Ankrd42 (Ankyrin repeat domain-containing protein 42) in Mus musculus [Q3V096]

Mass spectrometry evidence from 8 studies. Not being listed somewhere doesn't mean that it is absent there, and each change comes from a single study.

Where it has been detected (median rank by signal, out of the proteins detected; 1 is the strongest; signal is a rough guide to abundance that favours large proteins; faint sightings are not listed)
- nucleus pulposus: #1200 of 4300 (1 study)
- round spermatids: #2000 of 6100 (2 studies, 1800 to 2300)
- testis: #2500 of 5900 (3 studies, 1500 to 2900)

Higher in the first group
- sorted male germ cells from mouse testis; round spermatids vs late diplotene spermatocytes: 3.1x (n=3)

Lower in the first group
- mouse Hepa1-6 hepatoma cells; 6-AN/Cys@ZIF-8 (24 h) vs untreated: quantified only in control (n=4)
- testes of adult mice; Mov10l1 conditional knockout vs littermate control: 2.3x (n=5)
- testis of six-week-old male C57 mice; NHWD870 (4 mg/kg, 3 weeks) vs untreated: 1.6x (n=3)